## Canis lupus MRPL16 Uncharacterized protein

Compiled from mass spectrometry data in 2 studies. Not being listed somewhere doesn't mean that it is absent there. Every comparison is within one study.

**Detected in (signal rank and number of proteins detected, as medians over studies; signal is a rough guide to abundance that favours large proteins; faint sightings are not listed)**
endothelial colony-forming cells — rank 4500 of 7200 (1 study)

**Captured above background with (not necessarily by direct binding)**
claudin 10b pull-down vs GFP alone — anti-GFP pull-downs from MDCK-C7 cells expressing tagged human claudins or GFP — 4.9× (n=4)
claudin 12 pull-down vs GFP alone — anti-GFP pull-downs from MDCK-C7 cells expressing tagged human claudins or GFP — 2.2× (n=4)